## Mycolicibacterium smegmatis MSMEG_5257 (Channel protein, hemolysin III family protein)

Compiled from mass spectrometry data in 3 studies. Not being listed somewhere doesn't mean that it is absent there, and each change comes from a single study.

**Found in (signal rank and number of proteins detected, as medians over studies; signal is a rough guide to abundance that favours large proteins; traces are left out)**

- cultured cells  #2300 of 3600 (2 studies, 2200 to 2300)

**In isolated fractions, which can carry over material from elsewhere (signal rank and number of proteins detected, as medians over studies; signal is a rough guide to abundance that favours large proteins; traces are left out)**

- cultured cells, ribosomes  #880 of 3100 (1 study)

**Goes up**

- heat shock 45 °C for 3 h vs 37 °C, wild type, in Mycolicibacterium smegmatis MC2 155 cultures grown in 7H9 medium: 2.4-fold (n=3)